CG5261 (CG5261) in Drosophila melanogaster [B1PGZ9]

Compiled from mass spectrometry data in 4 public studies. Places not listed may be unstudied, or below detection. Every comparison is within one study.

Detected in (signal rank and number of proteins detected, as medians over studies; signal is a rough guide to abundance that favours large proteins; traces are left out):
- whole body; no. 140 of 3100 (1 study)
- female reproductive tract; no. 160 of 1700 (1 study)
- male accessory gland; no. 410 of 1500 (1 study)
- embryo; no. 430 of 1600 (1 study)

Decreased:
- salm knockdown vs wild type, in indirect flight muscles of adult Drosophila melanogaster: 2.7x (n=2)

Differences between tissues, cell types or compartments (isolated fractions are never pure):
- jump muscle vs flight muscle, in Drosophila melanogaster: 11x lower (n=2)